## TMF1 (TMF_TATA_bd domain-containing protein) in Gallus gallus

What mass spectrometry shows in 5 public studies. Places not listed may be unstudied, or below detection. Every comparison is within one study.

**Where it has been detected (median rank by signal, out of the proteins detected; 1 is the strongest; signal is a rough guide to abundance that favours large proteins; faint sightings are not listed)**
  embryonic fibroblasts | #1300 of 2300 (1 study)
  bursa of Fabricius (Gallus gallus with Reticuloendotheliosis virus) | #3300 of 5600 (1 study)
  chondrogenic micromass culture | #4000 of 5900 (1 study)

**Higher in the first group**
  day 15 vs day 1 of chondrogenic culture [chondrogenic micromass cultures from chicken embryonic limb bud chondroprogenitor cells]: 1.9x (n=3)

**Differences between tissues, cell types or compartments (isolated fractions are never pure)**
  migrasomes (collagen) vs cell body [Gallus gallus embryo cells]: 2.3x lower (n=3)
  migrasomes (trypsin) vs cell body [Gallus gallus embryo cells]: 2.1x lower (n=2)

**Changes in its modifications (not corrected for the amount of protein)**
  S352+S356 phosphorylation (F1NHB9): diapause (cold storage at 16 °C for about a week) vs fresh [chicken embryos (blastoderm)]: 1.4x higher (n=3)
  S352+S356 phosphorylation (F1NHB9): 4 h incubation at 37.8 °C vs diapause [chicken embryos (blastoderm)]: 1.6x lower (n=3)